**dbpA – ATP-dependent RNA helicase DbpA, Bacillus subtilis [P42305]**

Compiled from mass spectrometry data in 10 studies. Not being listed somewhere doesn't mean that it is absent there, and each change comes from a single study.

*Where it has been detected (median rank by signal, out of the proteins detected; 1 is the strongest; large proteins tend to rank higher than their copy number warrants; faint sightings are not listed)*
• spores: #400 of 1500 (2 studies, 340 to 460)
• cultured cells: #660 of 1700 (6 studies, 270 to 930)
• spores and germinating cells: #820 of 1500 (1 study)
• pellicle biofilm: #1200 of 2500 (1 study)

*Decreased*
• 3% ethanol (60 min) vs untreated [Bacillus subtilis PY79 wild-type cells]: 1.9× (n=3)
• 3% ethanol (60 min) vs untreated, in stressosome deletion strain [Bacillus subtilis PY79 cells with clean deletion of rsbRA-rsbS and all other stressosome components]: 1.5× (n=3)
• 3% ethanol (60 min) vs untreated, in rsbRA/rsbS stop-codon strain [Bacillus subtilis PY79 cells with stop codons in rsbRA and rsbS and deletion of other stressosome components]: 1.8× (n=3)
• 60 min at 54 °C vs before heat shock, wild type [Bacillus subtilis cultures grown in LB medium at 37 °C]: 2.8× (n=3)
• 60 min at 54 °C vs before heat shock, ymcA deletion [Bacillus subtilis cultures grown in LB medium at 37 °C]: 2.3× (n=3)
• transition phase vs late exponential phase, wild type [Bacillus subtilis 168 cells grown in LB]: 1.8× (n=4)
• transition phase vs late exponential phase, ymcA deletion [Bacillus subtilis 168 cells grown in LB]: 1.6× (n=4)
• 20 h vs 8 h of biofilm growth [pellicle biofilm of Bacillus subtilis NCIB 3610]: 2.1× (n=3)
• 32 h vs 8 h of biofilm growth [pellicle biofilm of Bacillus subtilis NCIB 3610]: 2.1× (n=3)